Title: 50S ribosomal protein L34 (rpmH) in Acinetobacter baumannii

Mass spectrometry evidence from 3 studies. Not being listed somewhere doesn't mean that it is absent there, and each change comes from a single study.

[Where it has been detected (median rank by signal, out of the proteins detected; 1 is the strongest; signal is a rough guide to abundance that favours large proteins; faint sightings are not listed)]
• cultured cells [no. 700 of 1800 (3 studies, 440 to 1000)]

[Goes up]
• Acinetobacter baumannii ATCC 19606 cells | xanthocillin X vs DMSO | 2.4-fold (n=4)
• cultured Acinetobacter baumannii multi-drug resistant environmental strain AB472 cells grown in LB broth | lyophilized vs flash-frozen cell pellets before bead-beating | 7.5-fold (n=5)